Title: fabD Malonyl CoA-acyl carrier protein transacylase, Escherichia coli

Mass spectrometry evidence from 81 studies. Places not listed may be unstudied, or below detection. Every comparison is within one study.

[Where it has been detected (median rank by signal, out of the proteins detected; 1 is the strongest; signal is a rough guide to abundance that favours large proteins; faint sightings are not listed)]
- adhered cells — rank 170 of 1000 (1 study)
- cultured cells (Escherichia coli with Escherichia phage hildybeyeler) — rank 270 of 2400 (1 study)
- cultured cells — rank 240 of 1600 (69 studies, middle half 200 to 380)
- cultured cells (Escherichia coli with Eggerthella lenta) — rank 210 of 1300 (1 study)
- cultured cells (Escherichia coli with Escherichia virus T7) — rank 400 of 2700 (1 study)
- bdelloplasts (Escherichia coli with Bdellovibrio bacteriovorus) — rank 280 of 670 (1 study)
- cultured cells (Escherichia coli with Piromyces finnis) — rank 460 of 1600 (1 study)
- biofilm — rank 840 of 2100 (2 studies, 280 to 1400)
- SNU-C5 cells (Homo sapiens with Escherichia coli) — rank 4900 of 9100 (1 study)

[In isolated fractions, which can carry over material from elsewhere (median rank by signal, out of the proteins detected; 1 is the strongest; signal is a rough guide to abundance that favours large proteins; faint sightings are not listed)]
- cultured cells, 20S particles — rank 120 of 1100 (1 study)
- culture medium (Escherichia phage lambda with Escherichia coli) — rank 170 of 1500 (1 study)
- cultured cells, 30S ribosomal particles — rank 140 of 1000 (1 study)
- cultured cells, soluble fraction — rank 210 of 2100 (1 study)
- cultured cells, cell surface — rank 170 of 700 (1 study)
- cultured cells, 40S particles — rank 230 of 1000 (1 study)
- cultured cells, 50S ribosomal particles — rank 230 of 860 (1 study)
- cultured cells, insoluble fraction — rank 360 of 1900 (3 studies, 250 to 420)

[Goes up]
- 90 min outgrowth vs stationary phase (0 min), in Escherichia coli K-12 cells growing in LB: 1.7-fold (n=2)
- EPEC-0 infection (2 h) vs uninfected, in human SNU-C5 colorectal cancer cells: 4.4-fold (n=2)
- EPEC-1 infection (2 h) vs uninfected, in human SNU-C5 colorectal cancer cells: 22-fold (n=2)
- EPEC-2 infection (2 h) vs uninfected, in human SNU-C5 colorectal cancer cells: 18-fold (n=2)
- EPEC-1 TirAA infection (2 h) vs uninfected, in human SNU-C5 colorectal cancer cells: 25-fold (n=2)

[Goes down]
- periplasmic hGH production (DsbA signal peptide) vs empty vector, in Escherichia coli W3110 Δrha cells carrying a rhamnose-inducible expression vector, grown in LB: 7.4-fold (n=3)
- periplasmic hGH production (OmpA signal peptide) vs empty vector, in Escherichia coli W3110 Δrha cells carrying a rhamnose-inducible expression vector, grown in LB: 3.6-fold (n=3)
- 5x rnpA49 amplification vs rnpA49 parent, both at 30 C, in Escherichia coli K-12 MG1655 cultures: 1.4-fold (n=2)
- 5x rnpA49 amplification vs rnpA49 parent, both at 40 C, in Escherichia coli K-12 MG1655 cultures: 1.5-fold (n=2)
- evolved clones after 18 rounds of adaptive evolution vs starting unevolved strain, in engineered fermentation-deficient Escherichia coli CM15 strain expressing the rBOX fatty-alcohol pathway, grown on glucose in M9 medium: 2.7-fold (n=3)

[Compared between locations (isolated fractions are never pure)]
- outer membrane vesicles vs parent whole bacteria, in Escherichia coli cultured cells: 23-fold lower (n=3)